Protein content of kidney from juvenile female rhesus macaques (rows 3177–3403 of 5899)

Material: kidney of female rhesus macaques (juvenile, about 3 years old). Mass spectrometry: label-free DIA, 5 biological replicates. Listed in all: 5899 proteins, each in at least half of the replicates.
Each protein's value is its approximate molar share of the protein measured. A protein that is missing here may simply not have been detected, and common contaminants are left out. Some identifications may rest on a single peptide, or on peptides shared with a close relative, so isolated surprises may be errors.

  EGK_17651 – Pyruvate kinase [G7MY48] — 11 ppm
  RAE1 – Rae1 protein homolog [F6X9Q4] — 11 ppm
  A0A1D5QNQ0 — 11 ppm
  F6V585 — 11 ppm
  SLC5A9 – Solute carrier family 5 member 9 [F6T0X3] — 11 ppm
  HEBP2 – Heme-binding protein 2 [F7H872] — 11 ppm
  NDUFAF7 – Protein arginine methyltransferase NDUFAF7 [F7GTQ9] — 11 ppm
  PFDN1 – Prefoldin subunit 1 [F7FK57] — 11 ppm
  EGK_00830 – InaD-like protein [G7MHB0] — 11 ppm
  ABHD6 – Monoacylglycerol lipase ABHD6 [F7HIR3] — 11 ppm
  TIMM10B – Mitochondrial import inner membrane translocase subunit [F7C8X4] — 11 ppm
  SLC7A13 – Solute carrier family 7 member 13 [F6U4A3] — 11 ppm
  EGK_03188 – Selenoprotein O [G7N4E1] — 11 ppm
  EGK_16541 – Neurolysin, mitochondrial [G7MU69] — 11 ppm
  SRR – Serine racemase [F7DQ15] — 11 ppm
  A0A1D5Q8L9 — 11 ppm
  UBLCP1 – Ubiquitin-like domain-containing CTD phosphatase 1 [F6VI02] — 11 ppm
  DMXL1 – DmX-like protein 1 [F7ACD2] — 11 ppm
  LYRM1 – LYR motif containing 1 [F7AIT7] — 11 ppm
  WASHC3 – WASH complex subunit 3 [A0A1D5QMF4] — 11 ppm
  SLC47A2 – Multidrug and toxin extrusion protein [A0A1D5QQX6] — 11 ppm
  A0A1D5QYN4 — 11 ppm
  HOMER3 – Homer protein homolog 3 [F7FF07] — 11 ppm
  GPAA1 – Glycosylphosphatidylinositol anchor attachment 1 [F6X2H5] — 11 ppm
  ARFGAP2 – ADP-ribosylation factor GTPase-activating protein 2 [A0A1D5Q9W7] — 11 ppm
  PBXIP1 – Pre-B-cell leukemia transcription factor-interacting protein 1 [H9FXK4] — 11 ppm
  PLAA – Phospholipase A-2-activating protein [F6VW58] — 11 ppm
  EGK_04815 – ATP-binding cassette sub-family B member 6 [G7N8Z1] — 11 ppm
  A0A1D5Q7V1 — 11 ppm
  CLIC2 – Chloride intracellular channel protein 2 [F6YUR9] — 11 ppm
  PTP4A1 – protein-tyrosine-phosphatase [H9ENR5] — 11 ppm
  OARD1 – ADP-ribose glycohydrolase OARD1 [G7MP92] — 11 ppm
  MARS2 – Methionine--tRNA ligase, mitochondrial [F7HR31] — 11 ppm
  RAD54L2 – Helicase ARIP4 [A0A1D5Q8I1] — 11 ppm
  ACBD4 – Acyl-CoA binding domain containing 4 [F7AZ79] — 11 ppm
  EGK_10807 – SUMO-activating enzyme subunit 1 [G7NN21] — 11 ppm
  A0A0H4LDQ5 – Immunglobulin light chain variable region — 11 ppm, detected in 3 of 5
  ECM1 – Extracellular matrix protein 1 [F7H532] — 11 ppm
  LOC695047 – Regulator of solute carriers 1 [A0A1D5QLY4] — 10 ppm
  KPNA3 – Importin subunit alpha [H9FU81] — 10 ppm
  SLC33A1 – Acetyl-coenzyme A transporter 1 [G7MJG2] — 10 ppm
  PRORP – Mitochondrial ribonuclease P catalytic subunit [F7GTA8] — 10 ppm
  NPEPL1 – Probable aminopeptidase NPEPL1 [H9EU73] — 10 ppm
  SNX29 – Sorting nexin 29 [F6SDQ2] — 10 ppm
  RAP1GDS1 – Rap1 GTPase-GDP dissociation stimulator 1 [I0FHU6] — 10 ppm
  DES – Desmin [F7ERR2] — 10 ppm
  C16H17orf49 – BPTF-associated chromatin complex component 1 [F7EYY4] — 10 ppm
  SERPINA6 – Corticosteroid-binding globulin [F7F6V9] — 10 ppm
  ENDOD1 – Endonuclease domain containing 1 [F7AJA1] — 10 ppm
  EGK_04781 – Tensin-1 [G7N8W0] — 10 ppm
  A0A1D5RAJ7 — 10 ppm
  EXOG – Nuclease EXOG, mitochondrial [F6ZPL3] — 10 ppm
  DNLZ – DNL-type zinc finger [F7DSH9] — 10 ppm
  NMRK1 – Nicotinamide riboside kinase 1 [F7D3W2] — 10 ppm
  A0A1D5QTV7 — 10 ppm, detected in 4 of 5
  RP2 – Protein XRP2 [G7NT32] — 10 ppm
  PLCH1 – Phosphoinositide phospholipase C [F7H663] — 10 ppm
  IMPDH2 – Inosine-5'-monophosphate dehydrogenase [F6VXT4] — 10 ppm
  TARS2 – Threonine--tRNA ligase, mitochondrial [H9EWD7] — 10 ppm
  ANO10 – Anoctamin [F6SHV4] — 10 ppm
  ATM – Serine-protein kinase ATM [F6XCB4] — 10 ppm
  DIP2C – Disco-interacting protein 2 homolog C [H9FRJ5] — 10 ppm
  RAB23 – RAB23, member RAS onco family [F7GNA5] — 10 ppm
  LOC716188 – Nipsnap homolog 3B [F7BTR7] — 10 ppm
  MTRF1 – Mitochondrial translation release factor 1 [F7DST9] — 10 ppm, detected in 4 of 5
  A0A1D5RJN2 — 10 ppm
  A0A1D5Q263 — 10 ppm
  CRABP1 – Cellular retinoic acid binding protein 1 [F7HEV1] — 10 ppm, detected in 4 of 5
  EGK_05493 – C-type lectin domain-containing protein [G7NAG6] — 10 ppm
  LOC711450 – Beta/gamma crystallin 'Greek key' domain-containing protein [F7AV55] — 10 ppm
  A0A1D5R7L4 — 10 ppm
  CFD – Complement factor D [F6YBP7] — 10 ppm
  ARL8B – ADP-ribosylation factor-like protein 8B [F7F1D7] — 10 ppm
  A0A1D5QMS6 — 10 ppm, detected in 3 of 5
  UMPS – Uridine 5'-monophosphate synthase [F7H6L5] — 10 ppm
  A0A1D5QJC3 — 10 ppm
  SEPHS2 – Selenide, water dikinase 2 [H9FRI2] — 10 ppm, detected in 3 of 5
  F7H4K6 — 10 ppm
  PIP4K2C – Phosphatidylinositol 5-phosphate 4-kinase type-2 gamma [F6R9Q5] — 10 ppm
  PDE6D – Retinal rod rhodopsin-sensitive cGMP 3',5'-cyclic phosphodiesterase subunit delta [F7BMR1] — 10 ppm
  LRRC1 – Leucine-rich repeat-containing protein 1 [A0A1D5QZY0] — 10 ppm
  UCHL3 – Ubiquitin carboxyl-terminal hydrolase [I0FMS4] — 10 ppm
  RBM25 – RNA-binding protein 25 [F7C691] — 10 ppm
  F6W2W2 — 10 ppm
  THADA – tRNA (32-2'-O)-methyltransferase regulator THADA [F6XSA4] — 10 ppm
  MOCS3 – Adenylyltransferase and sulfurtransferase MOCS3 [F7H4A1] — 10 ppm
  EGK_08730 – GH3 domain-containing protein [G7NIK8] — 10 ppm
  F7G4K9 — 10 ppm
  A0A1D5R7G8 — 10 ppm
  PRPH – Vimentin [F7GW66] — 10 ppm
  MRPL32 – Large ribosomal subunit protein bL32m [H9FYM0] — 10 ppm
  F7HLH9 — 10 ppm
  A0A1D5Q911 — 10 ppm
  A0A1D5RD96 — 10 ppm
  EGK_04168 – Ion transport domain-containing protein [G7N5F6] — 10 ppm
  F7AA05 — 10 ppm
  EGK_10515 – Tubulin-folding cofactor B [G7NMT4] — 10 ppm
  SMC3 – Structural maintenance of chromosomes protein [G7N144] — 10 ppm
  UBR4 – Ubiquitin protein ligase E3 component n-recognin 4 [F7H1W6] — 10 ppm
  BCAS2 – Pre-mRNA-splicing factor SPF27 [H9F9U8] — 10 ppm
  TMEM160 – Transmembrane protein 160 [F7FWB6] — 10 ppm
  PBDC1 – Polysaccharide biosynthesis domain containing 1 [F7BGP6] — 10 ppm
  FN3KRP – protein-ribulosamine 3-kinase [F7FYS5] — 10 ppm
  SF3B5 – Splicing factor 3B subunit 5 [F6X220] — 10 ppm
  F7GVL9 — 10 ppm
  NPNT – Nephronectin [A0A1D5Q1N7] — 10 ppm
  UCKL1 – Uridine-cytidine kinase [H9FWB5] — 10 ppm
  STAMBP – STAM-binding protein [F6XZX0] — 10 ppm
  DPY19L1 – Dpy-19 like C-mannosyltransferase 1 [A0A1D5Q5I9] — 10 ppm
  F6RXM4 — 10 ppm
  A0A1D5Q311 — 10 ppm
  TMEM143 – Transmembrane protein 143 [A0A1D5R9V3] — 10 ppm
  CTPS2 – CTP synthase [G7NSB3] — 10 ppm
  OXSM – 3-oxoacyl-[acyl-carrier-protein] synthase, mitochondrial [F6W670] — 10 ppm
  A0A1D5RGR6 — 10 ppm
  CHID1 – Chitinase domain-containing protein 1 [A0A1D5QC79] — 10 ppm
  APIP – Methylthioribulose-1-phosphate dehydratase [F7HS49] — 10 ppm
  COMMD8 – COMM domain containing 8 [A0A1D5Q369] — 10 ppm
  A0A1D5Q7L0 — 10 ppm
  A0A1D5R0U8 — 10 ppm
  PFKFB2 – 6-phosphofructo-2-kinase/fructose-2,6-bisphosphatase 2 [H9ERT3] — 10 ppm
  EGK_02794 – Armadillo repeat protein deleted in velo-cardio-facial syndrome [G7N396] — 10 ppm
  BLOC1S3 – Biogenesis of lysosome-related organelles complex 1 subunit 3 [F6U731] — 10 ppm
  BCCIP – BRCA2 and CDKN1A interacting protein [F6UR50] — 10 ppm
  EDC4 – Enhancer of mRNA-decapping protein 4 [F7HN31] — 10 ppm
  EGK_09508 – Tubulin beta chain [G7NK87] — 10 ppm
  PRKRA – Protein activator of interferon induced protein kinase EIF2AK2 [F6WMP8] — 10 ppm
  PLIN5 – Perilipin [F7HCW0] — 10 ppm
  ABCF2 – ATP binding cassette subfamily F member 2 [F7H1X2] — 10 ppm
  ERG28 – Ergosterol biosynthesis 28 homolog [F7HFQ3] — 9.9 ppm
  VPS18 – Vacuolar protein sorting-associated protein 18 homolog [F7G761] — 9.9 ppm
  EGK_08758 – Proteasome activator complex subunit 3 [G7NIN5] — 9.9 ppm
  SMARCC2 – SWI/SNF related, matrix associated, actin dependent regulator of chromatin subfamily c member 2 [F7HBJ2] — 9.9 ppm
  FLT1 – Vascular endothelial growth factor receptor 1 [F7FAY2] — 9.9 ppm
  F7D7T3 — 9.9 ppm
  WDR5 – WD repeat domain 5 [A0A1D5Q9C4] — 9.9 ppm
  APP – Amyloid-beta precursor protein [F7ELT1] — 9.9 ppm
  NAE1 – NEDD8-activating enzyme E1 regulatory subunit [F6RFF8] — 9.9 ppm
  USP4 – Ubiquitin carboxyl-terminal hydrolase [G7MIM7] — 9.9 ppm
  DTD2 – D-aminoacyl-tRNA deacylase 2 [F6VY10] — 9.9 ppm
  CWF19L1 – CWF19-like protein 1 [F6X973] — 9.9 ppm
  EGK_12612 – Sodium/myo-inositol cotransporter 2 [G7NQ25] — 9.9 ppm
  MRRF – Ribosome-recycling factor, mitochondrial [F6S9D7] — 9.8 ppm
  TWF2 – Twinfilin actin binding protein 2 [F6UZG1] — 9.8 ppm
  A0A1D5R6A0 — 9.8 ppm
  A0A1D5Q6R0 — 9.8 ppm
  COMMD6 – COMM domain-containing protein 6 [F7GXX0] — 9.8 ppm
  LMAN2L – Lectin, mannose binding 2 like [F7D7Z6] — 9.8 ppm
  F6Y8E2 — 9.8 ppm
  MRPS18C – Small ribosomal subunit protein bS18m [G8F181] — 9.8 ppm
  EGK_02467 – Ubiquinol-cytochrome c chaperone domain-containing protein [G7N4Z5] — 9.8 ppm
  W5QVR7 – Complement factor H-related 3-like protein — 9.8 ppm
  GBA – Glucosylceramidase [H9FSU9] — 9.8 ppm
  LOC106995287 – Vacuolar fusion protein CCZ1 homolog [F7HNV3] — 9.8 ppm
  PRKAG1 – 5'-AMP-activated protein kinase subunit gamma-1 [A0A1D5QVK6] — 9.7 ppm
  EPHB4 – Ephrin type-B receptor 4 [A0A1D5R737] — 9.7 ppm
  PEX6 – Peroxisomal ATPase PEX6 [H9EVE9] — 9.7 ppm
  LUC7L – LUC7 like [G7NQC4] — 9.7 ppm
  ACP5 – Tartrate-resistant acid phosphatase type 5 [F7GXT7] — 9.7 ppm
  ARHGAP29 – Rho GTPase-activating protein 29 [A0A1D5R608] — 9.7 ppm
  POLR2A – DNA-directed RNA polymerase subunit [A0A1D5RJ13] — 9.7 ppm
  ARHGEF1 – Rho guanine nucleotide exchange factor 1 [A0A1D5Q866] — 9.7 ppm
  PLPP1 – Phospholipid phosphatase 1 [F7GWM4] — 9.7 ppm
  EEF1AKMT1 – EEF1A lysine methyltransferase 1 [G7NJQ2] — 9.7 ppm
  HINT3 – Adenosine 5'-monophosphoramidase HINT3 [F6ZLK6] — 9.7 ppm
  TCERG1 – Transcription elongation regulator 1 [A0A1D5Q9H3] — 9.7 ppm
  PCDH1 – Protocadherin 1 [A0A1D5QHG9] — 9.7 ppm
  AIFM2 – Ferroptosis suppressor protein 1 [F7GWT5] — 9.6 ppm
  RAB3GAP2 – RAB3 GTPase activating non-catalytic protein subunit 2 [F7GDQ3] — 9.6 ppm
  EPB41 – Protein 4.1 [A0A1D5R026] — 9.6 ppm
  GOLM1 – Golgi membrane protein 1 [F7FX41] — 9.6 ppm
  BCL2L1 – Bcl-2-like protein 1 [F6UKR4] — 9.6 ppm
  MTIF3 – Translation initiation factor IF-3, mitochondrial [F7FGJ0] — 9.6 ppm
  NUP93 – Nuclear pore complex protein Nup93 [G7NPT2] — 9.6 ppm
  A0A1D5RJ46 — 9.6 ppm
  EGK_00277 – Chloride channel protein [G7MH42] — 9.6 ppm
  RAD21 – RAD21 cohesin complex component [F6UCA9] — 9.6 ppm
  ADPGK – ADP-dependent glucokinase [H9FCA4] — 9.6 ppm
  A0A1D5R7T5 — 9.6 ppm
  MARK3 – MAP/microtubule affinity-regulating kinase 3 [A0A1D5QS12] — 9.6 ppm
  A0A1D5QZS0 — 9.6 ppm
  NAA35 – N-alpha-acetyltransferase 35, NatC auxiliary subunit [F7FX53] — 9.6 ppm
  PIK3R2 – Phosphatidylinositol 3-kinase regulatory subunit beta [F7EP57] — 9.6 ppm
  TRPM7 – Signal peptide peptidase-like 2A [A0A1D5QLT0] — 9.6 ppm
  CA13 – Carbonic anhydrase [A0A1D5QB60] — 9.6 ppm
  FCGRT – IgG receptor FcRn large subunit p51 [F7DS92] — 9.6 ppm
  IDO2 – Indoleamine 2,3-dioxygenase 2 [A0A1D5QYX0] — 9.6 ppm
  MRPL33 – Large ribosomal subunit protein bL33m [F7FM50] — 9.6 ppm
  DDX19A – RNA helicase [A0A1D5R215] — 9.6 ppm
  TBC1D17 – TBC1 domain family member 17 [A0A1D5QE23] — 9.5 ppm
  A0A1D5Q851 — 9.5 ppm
  EGK_03208 – Ethanolamine kinase [G7N4F7] — 9.5 ppm
  XRCC1 – X-ray repair cross complementing 1 [A0A1D5R1H0] — 9.5 ppm
  LCMT1 – Leucine carboxyl methyltransferase 1 [F6RCY5] — 9.5 ppm
  STX8 – Syntaxin-8 [A0A1D5QV19] — 9.5 ppm
  HSPH1 – Heat shock protein 105 kDa [F6Y7D1] — 9.5 ppm
  F6W1J6 — 9.5 ppm, detected in 4 of 5
  SYTL2 – Synaptotagmin-like protein 2 [F7FK83] — 9.5 ppm
  EGK_05805 – NAD-dependent deacetylase sirtuin-3, mitochondrial [G7NBC0] — 9.5 ppm
  Mamu-A – MHC class I antigen [D5KRD6] — 9.5 ppm
  A0A1D5R5H5 — 9.5 ppm
  ENAH – Protein enabled homolog [A0A1D5RDQ7] — 9.5 ppm
  SPATA20 – Spermatogenesis-associated protein 20 [F7H9L9] — 9.5 ppm
  GLUL – Glutamine synthetase [F7CAM5] — 9.5 ppm
  PLOD3 – procollagen-lysine 5-dioxygenase [F7E119] — 9.4 ppm
  F6TME5 — 9.4 ppm
  EGK_10180 – Deoxyribonuclease-2-alpha [G7NLB9] — 9.4 ppm
  MRPS9 – Small ribosomal subunit protein uS9m [F7CGI1] — 9.4 ppm
  HOOK1 – Hook microtubule tethering protein 1 [F7A7W9] — 9.4 ppm
  PAK2 – non-specific serine/threonine protein kinase [F7GWI2] — 9.4 ppm
  A0A1D5RFP2 — 9.4 ppm
  A0A1D5RKD6 — 9.4 ppm
  CAMK2G – calcium/calmodulin-dependent protein kinase [F7FD81] — 9.4 ppm
  MISP – Mitotic spindle positioning [F6WMF1] — 9.4 ppm
  HBG – Hemoglobin subunit gamma [P68077] — 9.4 ppm
  ADAR – Double-stranded RNA-specific adenosine deaminase [A0A1D5QE96] — 9.4 ppm
  DUSP9 – Dual specificity protein phosphatase [F7D870] — 9.4 ppm
  PLA2G15 – Lysosomal phospholipase A and acyltransferase [A0A1D5RAG6] — 9.4 ppm
  LNPEP – Leucyl-cystinyl aminopeptidase [F7A1I2] — 9.4 ppm
  GGA2 – Golgi associated, gamma adaptin ear containing, ARF binding protein 2 [A0A1D5R5Y9] — 9.3 ppm
  GRB7 – Growth factor receptor bound protein 7 [F7HC81] — 9.3 ppm
  MAP2K4 – Dual specificity mitogen-activated protein kinase kinase 4 [A0A1D5QAU9] — 9.3 ppm
  F7GSG4 — 9.3 ppm
  ZPR1 – Zinc finger protein ZPR1 [F6WX57] — 9.3 ppm
  NEDD4L – E3 ubiquitin-protein ligase NEDD4-like [A0A1D5Q099] — 9.3 ppm
  SLC34A1 – Sodium-dependent phosphate transport protein 2A [A0A1D5R1A3] — 9.3 ppm
  F6WI08 — 9.3 ppm